## Saccharomyces cerevisiae PTC4 – Protein phosphatase 2C homolog 4

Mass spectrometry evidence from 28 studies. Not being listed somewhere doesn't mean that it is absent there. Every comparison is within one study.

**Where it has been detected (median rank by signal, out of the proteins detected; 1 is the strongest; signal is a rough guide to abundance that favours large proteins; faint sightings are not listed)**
  cultured cells; no. 2200 of 3900 (27 studies, middle half 1600 to 2500)

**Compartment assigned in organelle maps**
  cytosol; yeast cells

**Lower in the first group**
  Saccharomyces cerevisiae chemostat cultures at dilution rate 0.2 per hour; nitrogen limitation (C/N 30) vs carbon limitation: 1.6× (n=2)
  Saccharomyces cerevisiae chemostat cultures at dilution rate 0.2 per hour; nitrogen limitation (C/N 50) vs carbon limitation: 1.7× (n=2)
  clarified lysate of Saccharomyces cerevisiae BY4742 cells from log-phase culture; desiccated and rehydrated soluble fraction vs total lysate: 1.7× (n=3)